Title: CEACAM1, Carcinoembryonic antigen-related cell adhesion molecule 5 isoform X2, Sus scrofa

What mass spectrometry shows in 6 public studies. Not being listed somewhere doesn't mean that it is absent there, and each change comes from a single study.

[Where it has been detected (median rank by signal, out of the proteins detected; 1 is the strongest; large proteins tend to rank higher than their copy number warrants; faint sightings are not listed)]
feces (microbial community with Sus scrofa domesticus)  rank 98 of 160 (1 study)
distal colon  rank 530 of 3200 (1 study)
proximal colon  rank 580 of 3500 (1 study)
cecum  rank 690 of 3500 (1 study)
IPEC-J2 cells  rank 1200 of 2000 (1 study)
anterior pituitary cells  rank 2400 of 6400 (1 study)
duodenum  rank 1900 of 3500 (1 study)
pancreas  rank 2900 of 6900 (1 study)
liver  rank 3400 of 5600 (1 study)